Bos taurus TBC1D10A, TBC1 domain family member 10A

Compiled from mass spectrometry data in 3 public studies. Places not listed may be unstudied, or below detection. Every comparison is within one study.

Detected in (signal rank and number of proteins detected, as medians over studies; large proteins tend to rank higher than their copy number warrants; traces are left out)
* kidney: #1800 of 5200 (1 study)

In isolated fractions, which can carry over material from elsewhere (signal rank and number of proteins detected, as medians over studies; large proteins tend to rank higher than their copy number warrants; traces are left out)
* rod outer segments, membranes: #740 of 2900 (1 study)

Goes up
* conventional differentiation medium vs undifferentiated myoblasts in myoblast medium — primary bovine myoblast lines derived from skeletal muscle and expanded in culture — 1.7-fold (n=2)